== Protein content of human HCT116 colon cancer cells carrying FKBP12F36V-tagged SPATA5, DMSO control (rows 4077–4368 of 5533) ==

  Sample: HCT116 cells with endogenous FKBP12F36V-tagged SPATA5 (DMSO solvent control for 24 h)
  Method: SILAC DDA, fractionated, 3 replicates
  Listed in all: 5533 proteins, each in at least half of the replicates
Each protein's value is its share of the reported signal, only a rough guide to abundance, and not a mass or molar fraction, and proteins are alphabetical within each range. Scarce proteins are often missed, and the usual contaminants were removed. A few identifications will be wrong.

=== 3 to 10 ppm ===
gene,accession
A0A1B0GUL7,A0A1B0GUL7
AAGAB,Q6PD74
ABCB7,O75027
ACOT8,O14734
ADAT3,Q96EY9
AKT1,P31749
ALDH5A1,P51649
ALPG,P10696
ANAPC1,Q9H1A4
ANAPC4,Q9UJX5
ANKS1A,Q92625
ANKZF1,Q9H8Y5
ANO1,Q5XXA6
AP1G2,O75843
AP2S1,P53680
APOOL,Q6UXV4
APTX,Q7Z2E3
AREG,P15514
ARHGAP4,P98171
ARHGAP8,P85298
ARHGEF12,Q9NZN5
ARHGEF17,Q96PE2
ARHGEF18,Q6ZSZ5
ARK2N,Q96B23
ATF7IP,Q6VMQ6
ATP1A3,P13637
AVEN,Q9NQS1
BAG1,Q99933
BCKDHA,P12694
BMP4,P12644
BORCS7,Q96B45
BRD1,O95696
C1orf174,Q8IYL3
C5orf22,Q49AR2
CA13,Q8N1Q1
CADM4,Q8NFZ8
CAMSAP1,Q5T5Y3
CAPN7,Q9Y6W3
CARS2,Q9HA77
CCDC9,Q9Y3X0
CCNA2,P20248
CCNT2,O60583
CD58,P19256
CD99,P14209
CDC20,Q12834
CDC26,Q8NHZ8
CENPB,P07199
CEP85,Q6P2H3
CHD1L,Q86WJ1
CHEK1,O14757
CHMP3,Q9Y3E7
CIT,O14578
CKAP2,Q8WWK9
CLEC3B,P05452
CNOT11,Q9UKZ1
COL12A1,Q99715
COL1A1,P02452
COMMD4,Q9H0A8
CPPED1,Q9BRF8
CRYM,Q14894
CSPG4,Q6UVK1
CYFIP2,Q96F07
CYSTM1,Q9H1C7
DCTN6,O00399
DFFB,O76075
DKK1,O94907
DLGAP5,Q15398
DNASE2,O00115
DOCK6,Q96HP0
DPY19L1,A0A1B0GW05
DRG2,P55039
DUSP11,O75319
E2F4,Q16254
EED,O75530
EEF2K,O00418
EGFL7,Q9UHF1
EIF4ENIF1,Q9NRA8
ELP4,Q96EB1
EMC4,Q5J8M3
EPM2A,B3EWF7
EPM2AIP1,Q7L775
EPN2,O95208
EPN3,Q9H201
EXOC5,O00471
EXOC6B,Q9Y2D4
EYA3,Q99504
F2RL1,P55085
FAM118B,Q9BPY3
FAM83D,Q9H4H8
FANCD2,Q9BXW9
FBXO3,Q9UK99
FBXO30,Q8TB52
FBXO6,Q9NRD1
FER,P16591
FERMT2,Q96AC1
FHIP2A,Q5W0V3
FHL3,Q13643
FNBP1L,Q5T0N5
FSAF1,Q8NDD1
GALM,Q96C23
GCAT,O75600
GDPGP1,Q6ZNW5
GGCX,P38435
GGPS1,O95749
GINS2,Q9Y248
GLE1,Q53GS7
GNE,Q9Y223
GOLGA7,Q7Z5G4
GPRASP1,Q5JY77
GTF2H4,Q92759
GUF1,Q8N442
HDAC8,A6NGJ7
HEATR6,Q6AI08
HMGN5,P82970
HOOK2,Q96ED9
HPS6,Q86YV9
HSD17B11,Q8NBQ5
HYCC1,Q9BYI3
IFIT5,Q13325
IFRD2,Q12894
INPP5F,Q9Y2H2
INTS11,Q5TA45
INTS7,Q9NVH2
IRF3,Q14653
ISOC2,Q96AB3
KATNB1,Q9BVA0
KCTD5,Q9NXV2
KEAP1,Q14145
KIF20A,O95235
KIF22,Q14807
L3MBTL3,Q96JM7
LANCL2,Q9NS86
LNPK,Q9C0E8
LRRC20,Q8TCA0
LSM7,Q9UK45
LYSMD2,Q8IV50
MAFG,O15525
MAP2,P11137
MAP7D3,Q8IWC1
MAPK8,P45983
MBD1,Q9UIS9
MCM3AP,O60318
MED23,Q9ULK4
MED24,O75448
MED28,Q9H204
MED30,Q96HR3
MGST3,O14880
MICB,Q29980
MICOS10,Q5TGZ0
MICU2,Q8IYU8
MIDEAS,Q6PJG2
MIS18A,Q9NYP9
MKLN1,Q9UL63
MLYCD,O95822
MOSPD1,Q9UJG1
MPG,P29372
MRPL22,Q9NWU5
MRPL33,O75394
MRPL51,Q4U2R6
MT-CYB,P00156
MTO1,Q9Y2Z2
MYO9B,Q13459
MZT2B/MZT2A,Q6NZ67
NBEAL2,Q6ZNJ1
NCBP2AS2,Q69YL0
NDE1,Q9NXR1
NDUFA3,O95167
NEBL,O76041
NEDD1,Q8NHV4
NFYB,P25208
NOL8,Q76FK4
NSMCE2,Q96MF7
NT5C3B,Q969T7
NUDT12,Q9BQG2
NVL,O15381
ORC6,Q9Y5N6
ORMDL2/ORMDL1,Q53FV1
OS9,Q13438
OSGEP,Q9NPF4
OTULIN,Q96BN8
P4HTM,Q9NXG6
PATJ,Q8NI35
PBXIP1,Q96AQ6
PCBP3,P57721
PCF11,O94913
PFKFB2,O60825
PHAF1,Q9BSU1
PIGK,Q92643
PIK3C3,Q8NEB9
PISD,Q9UG56
PLXNA1,Q9UIW2
PMF1,Q6P1K2
PNPLA2,Q96AD5
POLR1F,Q3B726
POLR3B,Q9NW08
PPM1B,O75688
PPM1D,O15297
PPP2R5C,Q13362
PRNP,P04156
PRPF39,Q86UA1
PSD3,Q9NYI0
PSEN1,P49768
PTAR1,Q7Z6K3
PXDNL,A1KZ92
RABIF,P47224
RAD18,Q9NS91
RAD51,Q06609
RAD51C,O43502
RBM7,Q9Y580
RBMXL1,Q96E39
RIPK1,Q13546
RWDD1,Q9H446
RWDD4,Q6NW29
SAP30,O75446
SCRN2,Q96FV2
SEC14L2,O76054
SEL1L,Q9UBV2
SEPTIN3,Q9UH03
SGF29,Q96ES7
SGTB,Q96EQ0
SH3BP4,Q9P0V3
SIGMAR1,Q99720
SIN3B,O75182
SIPA1L3,O60292
SIRT6,Q8N6T7
SLBP,Q14493
SLC12A4,Q9UP95
SLC35F2,Q8IXU6
SLC38A5,Q8WUX1
SLC39A6,Q13433
SNRNP27,Q8WVK2
SPECC1,Q5M775
SQLE,Q14534
SRGAP1,Q7Z6B7
SRPK2,P78362
STAG2,Q8N3U4
STOM,P27105
STX5,Q13190
SUN2,Q9UH99
SUOX,P51687
SURF1,Q15526
SYF2,O95926
SYNRG,Q9UMZ2
TAB2,Q9NYJ8
TADA1,Q96BN2
TASOR,Q9UK61
TCAF1,Q9Y4C2
TEX2,Q8IWB9
TFDP1,Q14186
THBS4,P35443
THEM4,Q5T1C6
THG1L,Q9NWX6
TMEM161A,Q9NX61
TMT1B,Q6UX53
TMUB2,Q71RG4
TNFRSF10B,O14763
TNFRSF6B,O95407
TOM1L1,O75674
TRAM1,Q15629
TRIM56,Q9BRZ2
TRIM65,Q6PJ69
TRIT1,Q9H3H1
TRRAP,Q9Y4A5
TSR2,Q969E8
TTC27,Q6P3X3
TUT1,Q9H6E5
TWNK,Q96RR1
UBR2,Q8IWV8
UBR3,Q6ZT12
UGT8,Q16880
UIMC1,Q96RL1
VKORC1,Q9BQB6
VKORC1L1,Q8N0U8
VPS11,Q9H270
VPS13B,Q7Z7G8
VPS51,Q9UID3
WARS2,Q9UGM6
WASHC4,Q2M389
WASHC5,Q12768
WBP2,Q969T9
XIAP,P98170
XPOT,O43592
XRN1,Q8IZH2
ZC3H8,Q8N5P1
ZFP36L2,P47974
ZFPL1,O95159
ZFYVE16,Q7Z3T8
ZKSCAN1,P17029
ZMYM4,Q5VZL5
ZNF592,Q92610
ZNF787,Q6DD87
ZYG11B,Q9C0D3